Sus scrofa UQCC1 Ubiquinol-cytochrome c reductase complex assembly factor 1

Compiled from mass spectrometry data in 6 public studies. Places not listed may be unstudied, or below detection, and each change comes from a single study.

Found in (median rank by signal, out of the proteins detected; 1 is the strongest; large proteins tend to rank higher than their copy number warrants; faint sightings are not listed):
* granulosa cells — no. 1100 of 3100 (1 study)
* anterior pituitary cells — no. 1600 of 6400 (1 study)
* liver — no. 3100 of 5600 (1 study)
* longissimus dorsi muscle — no. 3200 of 5100 (1 study)
* pancreatic ductal organoids — no. 4300 of 8300 (1 study)
* lung — no. 4100 of 6100 (1 study)